# Mouse bone marrow-derived macrophages fed heat-killed E. coli (MOI 50) versus untreated controls at 18 h

Mouse bone marrow-derived macrophages were fed heat-killed, 13C-labelled E. coli at a multiplicity of infection of 50 and compared after 18 hours with untreated macrophages. Phagocytosed bacteria are degraded in phagolysosomes, and their components can be recycled into host metabolism. Metabolites were profiled by reversed-phase LC-MS in positive ion mode.

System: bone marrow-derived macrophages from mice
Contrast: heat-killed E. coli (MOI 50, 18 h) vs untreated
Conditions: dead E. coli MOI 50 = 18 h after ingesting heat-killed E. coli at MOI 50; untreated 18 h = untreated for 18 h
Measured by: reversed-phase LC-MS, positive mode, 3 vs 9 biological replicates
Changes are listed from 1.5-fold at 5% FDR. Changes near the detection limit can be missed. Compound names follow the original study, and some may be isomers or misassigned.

Of 79 compounds tested, 1 was higher and none lower in “dead E. coli MOI 50” than in “untreated 18 h”.

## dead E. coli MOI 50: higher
Molecule,Fold change,Replicates agreeing
Cadaverine,53-fold,3/3

Cadaverine increases steeply. It is a characteristic bacterial polyamine from lysine decarboxylation, which points to cargo derived from the ingested E. coli.